## M0WNE6 (Uncharacterized protein), Hordeum vulgare

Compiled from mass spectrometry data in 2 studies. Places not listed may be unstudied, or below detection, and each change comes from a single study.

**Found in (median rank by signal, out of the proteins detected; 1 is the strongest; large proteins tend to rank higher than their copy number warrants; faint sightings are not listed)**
root — no. 1 of 1900 (1 study)
shoot — no. 3 of 1800 (1 study)
root tip — no. 150 of 3900 (1 study)

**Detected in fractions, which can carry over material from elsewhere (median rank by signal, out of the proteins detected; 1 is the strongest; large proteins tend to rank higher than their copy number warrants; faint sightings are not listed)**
root tip, chromosome-depleted fraction — no. 95 of 4200 (1 study)
root tip, chromosomes — no. 140 of 3400 (1 study)